# AT-rich interaction domain 3A (ARID3A), Sus scrofa

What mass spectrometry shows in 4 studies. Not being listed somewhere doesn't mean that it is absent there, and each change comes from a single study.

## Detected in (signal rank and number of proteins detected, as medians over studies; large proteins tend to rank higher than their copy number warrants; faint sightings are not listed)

IPEC-J2 cells (Sus scrofa with Salmonella enterica) — rank 1200 of 2100 (1 study)
IPEC-J2 cells — rank 1300 of 2000 (1 study)
liver — rank 2700 of 5600 (1 study)
pancreas — rank 3700 of 6000 (1 study)
pancreatic ductal organoids — rank 5600 of 8300 (1 study)